## MGS1 – DNA-dependent ATPase MGS1, Saccharomyces cerevisiae

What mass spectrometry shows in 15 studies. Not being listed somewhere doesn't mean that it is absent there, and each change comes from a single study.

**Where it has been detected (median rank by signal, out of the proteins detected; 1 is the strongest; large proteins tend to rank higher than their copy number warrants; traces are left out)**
cultured cells	rank 2600 of 4200 (10 studies, middle half 2100 to 2900)

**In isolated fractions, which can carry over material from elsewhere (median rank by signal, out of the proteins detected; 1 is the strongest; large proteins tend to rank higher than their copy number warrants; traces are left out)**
cultured cells, chromatin	rank 1400 of 4600 (1 study)

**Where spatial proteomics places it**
nucleus	yeast cells

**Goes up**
tunicamycin (4 h) vs untreated, in rpn4 deletion cells — wild-type Saccharomyces cerevisiae cells grown in SCD medium — 2.5x (n=4)
nitrogen limitation (C/N 30) vs carbon limitation — Saccharomyces cerevisiae chemostat cultures at dilution rate 0.2 per hour — 1.4x (n=2)
nitrogen limitation (C/N 50) vs carbon limitation — Saccharomyces cerevisiae chemostat cultures at dilution rate 0.2 per hour — 1.7x (n=2)

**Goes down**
heat stress 37 °C for 30 min vs 25 °C, both with bortezomib — Saccharomyces cerevisiae cells in culture, treated with bortezomib — 2x (n=3)